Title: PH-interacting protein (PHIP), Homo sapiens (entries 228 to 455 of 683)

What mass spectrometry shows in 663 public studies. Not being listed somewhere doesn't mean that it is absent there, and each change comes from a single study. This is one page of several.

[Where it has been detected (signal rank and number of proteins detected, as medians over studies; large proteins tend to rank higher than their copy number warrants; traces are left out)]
- mesenchymal stem cells | rank 2600 of 6900 (2 studies)
- cerebral organoids | rank 2600 of 6800 (5 studies, 1400 to 3300)
- 451Lu cells | rank 2000 of 4000 (1 study)
- Ramos cells | rank 2300 of 5400 (2 studies, 2100 to 2500)
- cortical organoids | rank 2200 of 4800 (3 studies, 1700 to 2200)
- A549 cells (Homo sapiens with Simian adenovirus Y25 with Severe acute respiratory syndrome coronavirus 2) | rank 2600 of 6400 (1 study)
- prostate tumor orthograft (Homo sapiens with Mus musculus) | rank 1800 of 3100 (1 study)
- PC-3 and PC-3M cells | rank 1600 of 2600 (1 study)
- bone marrow mesenchymal stem cells | rank 2700 of 7100 (1 study)
- ovarian tumor | rank 2700 of 6800 (2 studies, 2200 to 3100)
- WM239A cells | rank 2700 of 7200 (1 study)
- HCT116 cells | rank 2600 of 6500 (20 studies, middle half 2000 to 3600)
- nasal mucosa | rank 2000 of 4000 (1 study)
- cancer-associated fibroblasts | rank 2700 of 6700 (2 studies, 2600 to 2700)
- A375R cells | rank 2400 of 5600 (1 study)
- 1BR3-hTERT cells | rank 2800 of 7400 (1 study)
- SW1990 cells | rank 2700 of 7000 (1 study)
- SET-2 cells | rank 2500 of 5900 (1 study)
- fibroblasts (Homo sapiens with Human betaherpesvirus 5) | rank 2700 of 6900 (1 study)
- A375 cells | rank 2500 of 6000 (10 studies, middle half 2100 to 3400)
- Kasumi-1 cells | rank 2500 of 5900 (1 study)
- peripheral blood mononuclear cells | rank 2500 of 5900 (3 studies, 2400 to 3100)
- SCaBER cells | rank 2400 of 5400 (1 study)
- SD-1 cells | rank 2500 of 5700 (1 study)
- Flp-In 293 cells | rank 2900 of 7700 (1 study)
- WaGa cells (Homo sapiens with Merkel cell polyomavirus) | rank 2100 of 4200 (1 study)
- P12-ICHIKAWA cells | rank 1900 of 3300 (1 study)
- HCCLM3 cells | rank 2500 of 5800 (1 study)
- granulosa cells | rank 2400 of 5200 (2 studies, 2100 to 2700)
- H4 cells | rank 2400 of 5100 (1 study)
- lung endothelial cells | rank 3100 of 8500 (1 study)
- ME-1 cells | rank 2500 of 5800 (1 study)
- BT-474 cells | rank 2600 of 6100 (3 studies, 980 to 3600)
- Expi293F cells | rank 2000 of 3400 (1 study)
- HEK293T cells (Homo sapiens with Severe acute respiratory syndrome coronavirus 2) | rank 2400 of 5200 (1 study)
- PL-21 cells | rank 2600 of 5700 (1 study)
- OMM2.5 cells | rank 2000 of 3400 (1 study)
- prostate cancer organoids | rank 2900 of 7100 (1 study)
- U1 cells (Homo sapiens with Human immunodeficiency virus 1) | rank 2700 of 6400 (1 study)
- skin fibroblasts | rank 2800 of 6500 (2 studies, 2400 to 3100)
- Burkitt lymphoma tumor | rank 2400 of 4900 (1 study)
- iPSC-derived podocytes | rank 2000 of 3400 (1 study)
- KG-1 cells | rank 2700 of 6000 (1 study)
- SKM-1 cells | rank 2700 of 6000 (1 study)
- ACH-3P cells | rank 1800 of 2600 (1 study)
- LUHMES cells | rank 2400 of 4700 (2 studies, 1700 to 3000)
- umbilical vein endothelial cells | rank 1900 of 2900 (1 study)
- OCI-AML3 cells | rank 2500 of 5200 (2 studies, 2300 to 2700)
- HUVEC-CS cells | rank 2700 of 5900 (1 study)
- CHME3 cells | rank 2100 of 3800 (1 study)
- liver endothelial cells | rank 3200 of 8400 (1 study)
- LS1034 cells | rank 3100 of 7900 (1 study)
- T cells | rank 2600 of 5400 (1 study)
- SK-MEL-2 cells | rank 3200 of 8000 (1 study)
- midbrain organoids | rank 2800 of 6300 (1 study)
- pancreatic islets | rank 2400 of 4700 (3 studies, 2000 to 3400)
- iPS cells | rank 2200 of 3800 (4 studies, 1700 to 2900)
- osteoblasts | rank 3000 of 7100 (1 study)
- HT-29 cells | rank 3100 of 7500 (5 studies, 1500 to 3800)
- MV4-11 cells | rank 3100 of 7700 (2 studies, 2600 to 3700)
- colorectal cancer organoids | rank 2900 of 6300 (2 studies, 2500 to 3200)
- SIG-M5 cells | rank 2800 of 5800 (1 study)
- EBC-1 cells | rank 3000 of 7100 (1 study)
- astrocytes (Homo sapiens with Human immunodeficiency virus 1 with Severe acute respiratory syndrome coronavirus 2) | rank 2700 of 5600 (1 study)
- glioma stem cells | rank 3000 of 7000 (3 studies, 2000 to 3700)
- OCI-AML5 cells | rank 2800 of 5900 (1 study)
- bone marrow mesenchymal stromal cells | rank 2800 of 5800 (1 study)
- germinal vesicle oocytes | rank 2800 of 6000 (1 study)
- A549 cells | rank 2900 of 6500 (19 studies, middle half 2500 to 3200)
- LNCaP cells | rank 3200 of 7600 (2 studies, 2100 to 4300)
- CCRF-CEM cells | rank 2200 of 3600 (1 study)
- MCF10A cells | rank 3100 of 7200 (5 studies, 1500 to 4000)
- pericytes | rank 3000 of 6500 (1 study)
- NLF cells | rank 2200 of 3600 (1 study)
- MM.1S cells | rank 2800 of 5600 (6 studies, 1000 to 3900)
- DKFZ-BT66 cells | rank 2800 of 5700 (1 study)
- breast | rank 3000 of 6600 (2 studies, 1800 to 4300)
- OMM2.3 cells | rank 2100 of 3300 (1 study)
- SCC13 cells | rank 2500 of 4400 (1 study)
- kidney tubular epithelial cells | rank 3600 of 9200 (1 study)
- lung | rank 3500 of 8800 (3 studies, 1800 to 3900)
- NCI-H2030 cells | rank 2800 of 5600 (2 studies, 2400 to 3200)
- VCaP cells | rank 3100 of 7100 (1 study)
- astrocytes | rank 2800 of 5600 (1 study)
- astrocytes (Homo sapiens with Severe acute respiratory syndrome coronavirus 2) | rank 2800 of 5600 (1 study)
- brainstem organoids | rank 2000 of 3000 (1 study)
- SK-OV-3 cells | rank 2500 of 4400 (2 studies, 2000 to 3000)
- A549 cells (Homo sapiens with Influenza A virus) | rank 3200 of 7100 (4 studies, 1500 to 3300)
- A549 cells (Homo sapiens with Severe acute respiratory syndrome coronavirus 2) | rank 2900 of 6000 (2 studies, 2800 to 3000)
- H460 cells | rank 3100 of 6500 (1 study)
- ChiPS4 cells | rank 2400 of 3900 (1 study)
- regulatory T cells | rank 2100 of 3100 (1 study)
- HepG2 cells | rank 3300 of 7400 (14 studies, middle half 2200 to 3800)
- gingival fibroblasts (Homo sapiens with Human alphaherpesvirus 1) | rank 2800 of 5200 (1 study)
- cardiac endothelial cells | rank 3500 of 8400 (1 study)
- urothelial tumoroids | rank 2400 of 3800 (1 study)
- KURAMOCHI cells | rank 2800 of 5100 (1 study)
- SW1463 cells | rank 3600 of 8600 (1 study)
- valve interstitial cells | rank 3400 of 7600 (1 study)
- synovial membrane | rank 3200 of 7000 (1 study)
- AsPC-1 cells | rank 3200 of 6700 (1 study)
- DAOY cells | rank 3300 of 7000 (1 study)
- LP-1 cells | rank 3500 of 8100 (1 study)
- HUVEC | rank 3700 of 8900 (2 studies, 2500 to 4800)
- stem cell-derived islets | rank 2700 of 4700 (1 study)
- low-grade serous ovarian carcinoma cell lines | rank 2900 of 5500 (1 study)
- blood outgrowth endothelial cells | rank 3600 of 8300 (1 study)
- differentiated neurons | rank 2200 of 3200 (1 study)
- pancreatic cancer cells | rank 3100 of 6300 (3 studies, 1100 to 3400)
- colon cancer cells | rank 3100 of 6100 (1 study)
- nasal epithelium ALI culture | rank 2600 of 4300 (1 study)
- HSB-2 cells | rank 2300 of 3300 (1 study)
- SeAx cells | rank 2300 of 3500 (1 study)
- A2780 cells | rank 3400 of 7300 (3 studies, 2800 to 4400)
- nasal epithelium ALI culture (Homo sapiens with Severe acute respiratory syndrome coronavirus 2) | rank 2600 of 4300 (1 study)
- KARPAS-45 cells | rank 2300 of 3400 (1 study)
- CD4+ CAR-T cells | rank 2800 of 5100 (1 study)
- SK-N-BE(2)-C cells | rank 2700 of 4700 (1 study)
- LS180 cells | rank 4200 of 11000 (1 study)
- mesangial cells | rank 3300 of 6800 (1 study)
- pericytes (Homo sapiens with Severe acute respiratory syndrome coronavirus 2) | rank 3200 of 6500 (1 study)
- iPSC-derived cardiomyocyte differentiation culture | rank 2600 of 4400 (1 study)
- pancreas | rank 3200 of 6200 (3 studies, 2400 to 4200)
- BeWo b30 cells | rank 2500 of 4000 (1 study)
- hESC-derived organoids | rank 3400 of 7200 (1 study)
- Caco-2 cells (Homo sapiens with Severe acute respiratory syndrome coronavirus 2) | rank 2900 of 5200 (3 studies, 2400 to 3400)
- prostate cancer cells | rank 3700 of 8400 (2 studies, 2700 to 4700)
- pericytes (Homo sapiens with Human immunodeficiency virus 1 with Severe acute respiratory syndrome coronavirus 2) | rank 3300 of 6500 (1 study)
- cerebellum | rank 2500 of 3700 (3 studies, 1800 to 2600)
- pancreatic tumor | rank 3700 of 8200 (2 studies, 3600 to 3800)
- subcutaneous adipose tissue | rank 2600 of 3900 (1 study)
- naive pluripotent stem cells | rank 2700 of 4300 (1 study)
- ovarian carcinoma | rank 2700 of 4400 (1 study)
- HMy2.C1R cells | rank 3600 of 7700 (1 study)
- tumor pericytes | rank 3100 of 5600 (1 study)
- AML blasts | rank 3200 of 5800 (2 studies, 2900 to 3400)
- tonsil | rank 2900 of 5000 (1 study)
- HFFF2 cells | rank 3400 of 6700 (1 study)
- CaOV3 cells | rank 3000 of 5000 (1 study)
- lung tumor | rank 3500 of 6800 (2 studies, 2900 to 4000)
- articular chondrocytes | rank 3600 of 7200 (1 study)
- MFM223 and MDA-MB-231 cells | rank 3500 of 6900 (1 study)
- iPSC-derived myoblasts | rank 3200 of 5700 (1 study)
- lung adenocarcinoma cells | rank 3600 of 7100 (2 studies, 1400 to 5800)
- synovial fibroblasts | rank 3300 of 6000 (1 study)
- testis | rank 3300 of 5700 (1 study)
- patient-derived glioblastoma cells | rank 2800 of 4100 (1 study)
- MEG-01 cells | rank 3800 of 7400 (1 study)
- pleura | rank 3300 of 5500 (1 study)
- A549-ACE2 cells | rank 3200 of 5400 (2 studies, 2900 to 3600)
- brain organoids (Homo sapiens with Oropouche virus) | rank 3200 of 5200 (1 study)
- A549-ACE2 cells (Homo sapiens with Severe acute respiratory syndrome coronavirus 2) | rank 3200 of 5400 (2 studies, 2900 to 3600)
- BJ-5ta cells | rank 3500 of 6400 (1 study)
- HFFF2 cells (Homo sapiens with Human betaherpesvirus 5) | rank 3700 of 6800 (1 study)
- NCI-H292 cells | rank 3400 of 6000 (1 study)
- HPAF-II cells | rank 3100 of 4900 (1 study)
- PLB-985 cells | rank 3400 of 5900 (1 study)
- liver sinusoidal endothelial cells | rank 3700 of 6800 (1 study)
- OPM-2 cells | rank 4100 of 8100 (1 study)
- HMC3 cells | rank 4100 of 8100 (2 studies, 3900 to 4300)
- iPSC-derived dopaminergic neurons | rank 4300 of 8800 (1 study)
- kidney tubulointerstitium | rank 3800 of 6800 (1 study)
- esophagus | rank 3500 of 6000 (1 study)
- enteroids | rank 3600 of 6300 (1 study)
- organotypic epidermis | rank 3700 of 6700 (1 study)
- NIH:OVCAR-3 cells | rank 3200 of 4900 (1 study)
- iPSC-derived microglia | rank 3800 of 6700 (2 studies, 3100 to 4500)
- bronchial epithelial cells | rank 3400 of 5500 (1 study)
- A-498 cells | rank 4000 of 7400 (1 study)
- HFF-1 cells | rank 4000 of 7200 (2 studies, 3500 to 4400)
- MelJuSo cells | rank 3800 of 6700 (1 study)
- iPSC-derived astrocytes (Homo sapiens with JC polyomavirus) | rank 4100 of 7600 (1 study)
- AMO-1 cells | rank 3400 of 5300 (1 study)
- MRC-5 cells (Homo sapiens with Simian adenovirus Y25 with Severe acute respiratory syndrome coronavirus 2) | rank 3700 of 5900 (1 study)
- U-87 MG cells | rank 4200 of 7900 (2 studies, 3100 to 5400)
- ES-2 cells | rank 3300 of 4800 (1 study)
- A549-ACE2 cells (Homo sapiens with Severe acute respiratory syndrome-related coronavirus) | rank 3600 of 5700 (1 study)
- prefrontal cortex | rank 4500 of 8500 (1 study)
- exocrine pancreas | rank 3700 of 5800 (2 studies, 3200 to 4200)
- OVSAHO cells | rank 3400 of 5000 (1 study)
- IGROV1 cells | rank 3500 of 5200 (1 study)
- MRC-5 cells | rank 3800 of 5900 (1 study)
- kidney | rank 4000 of 6400 (1 study)
- LPS141 cells | rank 4100 of 6600 (1 study)
- skin | rank 3700 of 5400 (1 study)
- hTERT RPE-1 cells | rank 4400 of 7800 (2 studies, 3400 to 5500)
- SNU-387 cells | rank 4000 of 6300 (2 studies, 3200 to 4900)
- JeKo-1 cells | rank 3800 of 5500 (1 study)
- breast tumor | rank 3900 of 5800 (2 studies, 3300 to 4500)
- H441 cells | rank 4500 of 7700 (2 studies, 4500 to 4600)
- DKFZ-BT40 cells | rank 3900 of 5600 (1 study)
- OV81.2 cells | rank 4400 of 7200 (1 study)
- white matter | rank 4400 of 6900 (1 study)
- jejunal enteroids | rank 4400 of 6700 (1 study)
- colorectal tumor | rank 4800 of 8000 (2 studies, 4300 to 5400)
- IMR-90 cells | rank 4600 of 7500 (1 study)
- dermal microvascular endothelial cells | rank 4400 of 6700 (2 studies, 4300 to 4500)
- colon organoids | rank 4700 of 7500 (1 study)
- choroid plexus organoids | rank 4300 of 6300 (1 study)
- dermal fibroblasts | rank 4600 of 7200 (2 studies, 3800 to 5500)
- mobilized peripheral blood CD34+ cells | rank 5000 of 8300 (1 study)
- intestinal organoid monolayers (Homo sapiens with microbial community) | rank 4400 of 6300 (1 study)
- iPSC-derived endothelial cells | rank 4700 of 6700 (1 study)
- leukemic stem/progenitor cells | rank 5200 of 7800 (1 study)
- iPSC-derived macrophages | rank 5900 of 9100 (1 study)
- endothelial colony forming cells | rank 5700 of 8300 (1 study)

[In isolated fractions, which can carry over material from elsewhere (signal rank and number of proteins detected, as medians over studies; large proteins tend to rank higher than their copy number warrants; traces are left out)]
- Huh7 cells, nucleus | rank 82 of 4200 (1 study)
- H1299 cells, nuclear inclusions | rank 170 of 3300 (1 study)
- RPE1 cells, chromatin | rank 240 of 4600 (1 study)
- fibroblasts, nucleus | rank 480 of 6600 (1 study)
- fibroblasts, nucleus (Homo sapiens with Murine respirovirus) | rank 500 of 6600 (1 study)
- HEK293 cells, chromatin | rank 440 of 4500 (1 study)
- HCT116 cells, nucleus | rank 480 of 3700 (2 studies, 450 to 510)
- U2OS cells, chromatin | rank 490 of 3600 (2 studies, 430 to 540)
- fetal cortex cerebroids, insoluble extracellular matrix fraction | rank 440 of 2500 (1 study)
- HEK293 cells, Sarkosyl-soluble fraction | rank 560 of 3300 (1 study)
- fetal cortex cerebroids, soluble ECM fraction | rank 610 of 2800 (1 study)
- kidney organoids, extracellular matrix | rank 740 of 3500 (1 study)
- HEK293F cells, nucleus | rank 910 of 5100 (1 study)
- foreskin fibroblasts, nucleus | rank 1100 of 4500 (1 study)
- naive pluripotent stem cells, chromatin | rank 1300 of 5600 (1 study)
- angular gyrus, sarkosyl-insoluble fraction | rank 1700 of 7500 (1 study)

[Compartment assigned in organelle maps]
- nucleus | NCI-H1975 cells, NCI-H2009 cells, NCI-H727 cells, HEK293 cells, SGBS preadipocytes, iNeurons
- chromatin | U2OS cells, THP-1 cells, A549 cells
- nucleus, including nucleolus | HCC827 cells, MCF7 cells, NCI-H322 cells, U251 cells

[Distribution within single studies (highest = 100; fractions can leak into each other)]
- endometrium cancer cell lines 100, ovary cancer cell lines 79, upper aerodigestive tract cancer cell lines 78, esophagus cancer cell lines 74, down to pleura cancer cell lines 42
- HCC1599 cells 100, MDA-MB-453 cells 99, SUM185PE cells 79, MDA-MB-468 cells 75, down to HCC2157 cells 41
- embryoid bodies 100, induced pluripotent stem cells 81, foreskin fibroblasts 44